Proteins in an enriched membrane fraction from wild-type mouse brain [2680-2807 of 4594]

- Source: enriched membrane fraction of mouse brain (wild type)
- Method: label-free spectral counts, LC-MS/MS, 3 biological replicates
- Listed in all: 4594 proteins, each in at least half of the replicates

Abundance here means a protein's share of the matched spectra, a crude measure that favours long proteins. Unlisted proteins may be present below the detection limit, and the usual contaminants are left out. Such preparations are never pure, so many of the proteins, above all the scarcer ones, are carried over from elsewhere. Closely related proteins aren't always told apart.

| gene name | protein name | amount (ppm) |
| --- | --- | --- |
| Serpina1d | Alpha-1-antitrypsin 1-4 | 70 |
| Nipa1 | Magnesium transporter NIPA1 | 70 |
| Cisd3 | CDGSH iron-sulfur domain-containing protein 3, mitochondrial | 70 |
| Fbxl16 | F-box/LRR-repeat protein 16 | 70 |
| Sypl1 | Synaptophysin-like protein 1 | 70 |
| Fam136a | Protein FAM136A | 70 |
| Cdk17 | Cyclin-dependent kinase 17 | 70 |
| Mrpl4 | Large ribosomal subunit protein uL4m | 70 |
| Phkb | Phosphorylase b kinase regulatory subunit beta | 70 |
| Stom | Stomatin | 70 |
| Srp68 | Signal recognition particle subunit SRP68 | 70 |
| Eloc | Elongin-C | 70 |
| PITPNB | Phosphatidylinositol transfer protein beta isoform | 70 |
| Golph3 | Golgi phosphoprotein 3 | 70 |
| Vps29 | Vacuolar protein sorting-associated protein 29 | 70 |
| Acad11 | Acyl-CoA dehydrogenase family member 11 | 70 |
| Slc6a4 | Sodium-dependent serotonin transporter | 70 |
| EFNB2 | Ephrin-B2 | 70 |
| RPL31 | Large ribosomal subunit protein eL31 | 70 |
| PPP6R3 | Serine/threonine-protein phosphatase 6 regulatory subunit 3 | 70 |
| Ptgs1 | Prostaglandin G/H synthase 1 | 70 |
| Psme2 | Proteasome activator complex subunit 2 | 70 |
| Nptx2 | Neuronal pentraxin-2 | 70 |
| Kpna6 | Importin subunit alpha-7 | 70 |
| Psmb7 | Proteasome subunit beta type-7 | 70 |
| Sncb | Beta-synuclein | 70 |
| Cfl2 | Cofilin-2 | 70 |
| Atxn2l | Ataxin-2-like protein | 70 |
| DTD1 | D-aminoacyl-tRNA deacylase 1 | 70 |
| Ube2j1 | Ubiquitin-conjugating enzyme E2 J1 | 70 |
| Plekhb1 | Pleckstrin homology domain-containing family B member 1 | 70 |
| Mavs | Mitochondrial antiviral-signaling protein | 70 |
| Atpaf1 | ATP synthase mitochondrial F1 complex assembly factor 1 | 70 |
| Fam98a | Protein FAM98A | 70 |
| Kif3a | Kinesin-like protein KIF3A | 70 |
| Plpp6 | Polyisoprenoid diphosphate/phosphate phosphohydrolase PLPP6 | 70 |
| Flii | Protein flightless-1 homolog | 70 |
| Mios | GATOR2 complex protein MIOS | 70 |
| Fdxr | NADPH:adrenodoxin oxidoreductase, mitochondrial | 69 |
| Kif5a | Kinesin heavy chain isoform 5A | 69 |
| Camkk2 | Calcium/calmodulin-dependent protein kinase kinase 2 | 69 |
| Ado | 2-aminoethanethiol dioxygenase | 69 |
| Scn1b | Sodium channel regulatory subunit beta-1 | 69 |
| Zwint | Outer kinetochore KNL1 complex subunit ZWINT | 69 |
| Dgkg | Diacylglycerol kinase gamma | 69 |
| Csnk1g1 | Casein kinase I isoform gamma-1 | 69 |
| ADSS2 | Adenylosuccinate synthetase isozyme 2 | 69 |
| Arpc5l | Actin-related protein 2/3 complex subunit 5-like protein | 69 |
| Cpne2 | Copine-2 | 69 |
| Znf365 | Protein ZNF365 | 69 |
| Paqr4 | Progestin and adipoQ receptor family member 4 | 69 |
| Pls1 | Plastin-1 | 69 |
| Lrfn5 | Leucine-rich repeat and fibronectin type-III domain-containing protein 5 | 69 |
| Arpc5 | Actin-related protein 2/3 complex subunit 5 | 69 |
| Cd99l2 | CD99 antigen-like protein 2 | 69 |
| Vezt | Vezatin | 69 |
| Hmgcs1 | Hydroxymethylglutaryl-CoA synthase, cytoplasmic | 69 |
| Ilk | Scaffold protein ILK | 66 |
| Gabra2 | Gamma-aminobutyric acid receptor subunit alpha-2 | 66 |
| Bcat2 | Branched-chain-amino-acid aminotransferase, mitochondrial | 66 |
| Usp30 | Ubiquitin carboxyl-terminal hydrolase 30 | 66 |
| Srpk2 | SRSF protein kinase 2 | 66 |
| Rab9a | Ras-related protein Rab-9A | 66 |
| Ppm1a | Protein phosphatase 1A | 66 |
| Sh3gl1 | Endophilin-A2 | 66 |
| Mrps23 | Small ribosomal subunit protein mS23 | 66 |
| Slc25a29 | Mitochondrial basic amino acids transporter | 66 |
| Cr1l | Complement component receptor 1-like protein | 66 |
| NONO | Non-POU domain-containing octamer-binding protein | 66 |
| Pgp | Glycerol-3-phosphate phosphatase | 66 |
| Cmas | N-acylneuraminate cytidylyltransferase | 66 |
| Gsr | Glutathione reductase, mitochondrial | 66 |
| B4gat1 | Beta-1,4-glucuronyltransferase 1 | 66 |
| Aimp2 | Aminoacyl tRNA synthase complex-interacting multifunctional protein 2 | 66 |
| Bcam | Basal cell adhesion molecule | 66 |
| Dmac2l | ATP synthase subunit s, mitochondrial | 66 |
| Paip1 | Polyadenylate-binding protein-interacting protein 1 | 66 |
| Tbck | TBC domain-containing protein kinase-like protein | 66 |
| Ddt | D-dopachrome decarboxylase | 66 |
| Eipr1 | EARP and GARP complex-interacting protein 1 | 66 |
| Endog | Endonuclease G, mitochondrial | 66 |
| Suox | Sulfite oxidase, mitochondrial | 66 |
| Tmem14c | Transmembrane protein 14C | 66 |
| Rap1gap2 | Rap1 GTPase-activating protein 2 | 66 |
| Golga3 | Golgin subfamily A member 3 | 66 |
| Nme2 | Nucleoside diphosphate kinase B | 66 |
| Jam2 | Junctional adhesion molecule B | 66 |
| Chmp2b | Charged multivesicular body protein 2b | 66 |
| Ugcg | Ceramide glucosyltransferase | 66 |
| Cisd2 | CDGSH iron-sulfur domain-containing protein 2 | 66 |
| Xkr4 | XK-related protein 4 | 66 |
| Luzp1 | Leucine zipper protein 1 | 66 |
| Ftl1 | Ferritin light chain 1 | 66 |
| Uba5 | Ubiquitin-like modifier-activating enzyme 5 | 66 |
| Lamtor2 | Ragulator complex protein LAMTOR2 | 66 |
| Pptc7 | Protein phosphatase PTC7 homolog | 65 |
| Ubac2 | Ubiquitin-associated domain-containing protein 2 | 65 |
| Mrpl37 | Large ribosomal subunit protein mL37 | 65 |
| Rims4 | Regulating synaptic membrane exocytosis protein 4 | 65 |
| Plin3 | Perilipin-3 | 65 |
| Pdlim5 | PDZ and LIM domain protein 5 | 65 |
| Hgs | Hepatocyte growth factor-regulated tyrosine kinase substrate | 65 |
| Sri | Sorcin | 65 |
| Hint3 | Adenosine 5'-monophosphoramidase HINT3 | 65 |
| Cd34 | Hematopoietic progenitor cell antigen CD34 | 65 |
| Golt1b | Vesicle transport protein GOT1B | 65 |
| Tubgcp2 | Gamma-tubulin complex component 2 | 65 |
| Fkbp1a | Peptidyl-prolyl cis-trans isomerase FKBP1A | 65 |
| Podxl2 | Podocalyxin-like protein 2 | 65 |
| ERBB4 | Receptor tyrosine-protein kinase erbB-4 | 65 |
| Elavl1 | ELAV-like protein 1 | 65 |
| Pcsk2 | Neuroendocrine convertase 2 | 65 |
| Tmcc3 | Transmembrane and coiled-coil domain protein 3 | 65 |
| Scn3a | Sodium channel protein type 3 subunit alpha | 65 |
| Arhgef17 | Rho guanine nucleotide exchange factor 17 | 65 |
| Pef1 | Peflin | 65 |
| Srm | Spermidine synthase | 65 |
| Nenf | Neudesin | 65 |
| Gsta4 | Glutathione S-transferase A4 | 65 |
| Arl8a | ADP-ribosylation factor-like protein 8A | 65 |
| Ndel1 | Nuclear distribution protein nudE-like 1 | 65 |
| Plppr1 | Phospholipid phosphatase-related protein type 1 | 65 |
| Pik3c3 | Phosphatidylinositol 3-kinase catalytic subunit type 3 | 65 |
| Mrpl1 | Large ribosomal subunit protein uL1m | 65 |
| Cdc42ep4 | Cdc42 effector protein 4 | 65 |
| Lrrc4c | Leucine-rich repeat-containing protein 4C | 65 |
| Fndc3a | Fibronectin type-III domain-containing protein 3A | 65 |
| Wdr45b | WD repeat domain phosphoinositide-interacting protein 3 | 65 |